## Proteins of outer membrane vesicles from 2-day planktonic Helicobacter pylori ATCC 43629 cultures

Helicobacter pylori is a Gram-negative bacterium that colonizes the human stomach. Like other Gram-negative bacteria, it sheds outer membrane vesicles, small spheres of outer membrane that carry adhesins, toxins and enzymes away from the cell. Here vesicles were collected from the cell-free, filtered supernatant of free-swimming (planktonic) cultures after 2 days of growth, an early stage linked to logarithmic growth, and pelleted by ultracentrifugation.

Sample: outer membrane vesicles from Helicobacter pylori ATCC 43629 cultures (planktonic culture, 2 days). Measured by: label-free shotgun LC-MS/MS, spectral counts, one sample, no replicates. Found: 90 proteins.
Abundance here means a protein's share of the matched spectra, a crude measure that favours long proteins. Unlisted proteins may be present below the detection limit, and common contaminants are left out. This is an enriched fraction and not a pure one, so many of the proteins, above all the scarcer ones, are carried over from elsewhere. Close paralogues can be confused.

rank	gene	protein	share (%)
1	ureB	Urease subunit beta	6.7
2	katA	Catalase	3
3	groEL	Chaperonin GroEL	3
4	ureA	Urease subunit alpha	2.4
5	HP_1512	Iron-regulated outer membrane protein (FrpB)	2.3
6	lpp20	LPP20 lipoprotein	1.7
7	HP_1400	Iron(III) dicitrate transport protein (FecA)	0.91
8	HP_1177	Outer membrane protein (Omp27)	0.81
9	HP_1350	Protease	0.81
10	vacA	Vacuolating cytotoxin autotransporter	0.79
11	flaA	Flagellin A	0.79
12	HP_1561	Iron(III) ABC transporter, periplasmic iron-binding protein (CeuE)	0.66
13	HP_1454	LPP20 lipofamily protein	0.63
14	hp1018/19	Secreted serine protease HtrA	0.59
15	msrAB	Peptide methionine sulfoxide reductase MsrA/MsrB	0.58
16	ftnA	Bacterial non-heme ferritin	0.58
17	HP_0175	Putative peptidyl-prolyl cis-trans isomerase HP_0175	0.58
18	HP_0912	Outer membrane protein (Omp20)	0.53
19	HP_0913	Outer membrane protein (Omp21)	0.53
20	HP_0231	Disulfide isomerase DsbG N-terminal domain-containing protein	0.51
21	HP_0605	TolC family protein	0.49
22	HP_1118	Gamma-glutamyltranspeptidase (Ggt)	0.49
23	HP_0097	Lipoprotein	0.46
24	HP_1469	Outer membrane protein (Omp31)	0.46
25	HP_0486	Outer membrane beta-barrel protein HofC	0.46
26	HP_1243	Outer membrane protein (Omp28)	0.45
27	HP_0410	Neuraminyllactose-binding hemagglutinin	0.45
28	hpaA	Neuraminyllactose-binding hemagglutinin	0.43
29	HP_0710	HomA	0.38
30	HP_1457	Penicillin-binding protein activator LpoB	0.35
31	HP_0695	Hydantoin utilization protein A (HyuA)	0.35
32	HP_0275	ATP-dependent nuclease (AddB)	0.33
33	HP_0696	N-methylhydantoinase	0.31
34	HP_1562	Iron(III) ABC transporter, periplasmic iron-binding protein (CeuE)	0.31
35	HP_1453	Outer membrane beta-barrel protein	0.26
36	HP_0721	Zinc ABC transporter substrate-binding protein	0.25
37	HP_1285	Conserved hypothetical secreted protein	0.25
38	HP_1173	Uncharacterized protein	0.23
39	glnA	Glutamine synthetase	0.2
40	HP_0305	Lipid/polyisoprenoid-binding YceI-like domain-containing protein	0.18
41	pgbB	Plasminogen-binding protein PgbB	0.16
42	pgbA	Plasminogen-binding protein PgbA	0.16
43	HP_0596	Tumor necrosis factor alpha-inducing protein	0.16
44	HP_0706	Outer membrane protein (Omp15)	0.16
45	HP_0130	Uncharacterized protein	0.16
46	HP_1286	Conserved hypothetical secreted protein	0.16
47	HP_0638	Outer membrane protein (Omp13)	0.15
48	hcpC	Putative beta-lactamase HcpC	0.15
49	pepA	Cytosol aminopeptidase	0.13
50	HP_0746	Fibronectin type-III domain-containing protein	0.13
51	HP_0229	Outer membrane protein (Omp6)	0.12
52	HP_0788	Outer membrane beta-barrel protein HofF	0.12
53	HP_0632	Quinone-reactive Ni/Fe hydrogenase, large subunit (HydB)	0.12
54	HP_1501	Outer membrane protein (Omp32)	0.12
55	tolB	Tol-Pal system protein TolB	0.12
56	HP_1125	Peptidoglycan associated lipoprotein (Omp18)	0.12
57	HP_0087	Lipoprotein	0.12
58	HP_1564	Lipoprotein	0.099
59	ahpC	Alkyl hydroperoxide reductase C	0.099
60	HP_1489	Lipase-like protein	0.099
61	ribH	6,7-dimethyl-8-ribityllumazine synthase	0.099
62	HP_0896	Outer membrane protein (Omp19)	0.099
63	bamA	Outer membrane protein assembly factor BamA	0.099
64	HP_0129	DUF1104 domain-containing protein	0.099
65	C694_06140	Alpha-carbonic anhydrase	0.082
66	HP_1227	Cytochrome c-553	0.082
67	HP_0485	Catalase-related peroxidase	0.082
68	rpsC	Small ribosomal subunit protein uS3	0.082
69	ENSEMBL:ENSBTAP00000016046	(Bos taurus) similar to fibulin-1 C isoform 1	0.082
70	HP_1172	Glutamine ABC transporter, periplasmic glutamine-binding protein (GlnH)	0.082
71	HP_0227	Outer membrane protein (Omp29)	0.066
72	HP_1463	Uncharacterized protein	0.066
73	rpoBC	Bifunctional DNA-directed RNA polymerase subunit beta-beta'	0.066
74	HP_0127	Outer membrane protein (Omp4)	0.066
75	ENSEMBL:ENSBTAP00000024462		0.049
76	pqqE	Zinc protease PqqE	0.049
77	HP_0839	Outer membrane protein P1 (OmpP1)	0.049
78	HP_0545	Cag pathogenicity island protein (Cag24)	0.049
79	HP_0204	Uncharacterized protein	0.049
80	HP_0018	Lipoprotein	0.049
81	frdA	Fumarate reductase flavoprotein subunit	0.049
82	trxA	Thioredoxin	0.049
83	HP_0472	Outer membrane protein (Omp11)	0.049
84	HP_1326	YtkA-like domain-containing protein	0.049
85	groES	Co-chaperonin GroES	0.049
86	HP_1156	Outer membrane protein (Omp25)	0.049
87	rnj	Ribonuclease J	0.049
88	HP_0783	Uncharacterized protein	0.049
89	HP_0719	DUF1104 domain-containing protein	0.049
90	HP_1083	Outer membrane beta-barrel protein HofB	0.049

Values are shares of spectral counts, not amounts. Urease subunits, catalase and the chaperone GroEL rank highly; these cytoplasmic proteins are well known to associate with the H. pylori surface and its vesicles. Much of the remainder is outer membrane material, including the iron-regulated transporters FrpB and FecA, several outer membrane proteins and the Lpp20 lipoprotein, alongside secreted virulence factors such as the VacA cytotoxin, the HtrA protease and gamma-glutamyltranspeptidase. The preparation is a crude ultracentrifuge pellet and is far from pure: bovine proteins from the growth medium, led by alpha-2-macroglobulin at 56%, outrank every H. pylori protein, and flagellar fragments (flagellin A is present) can also co-sediment with the vesicles.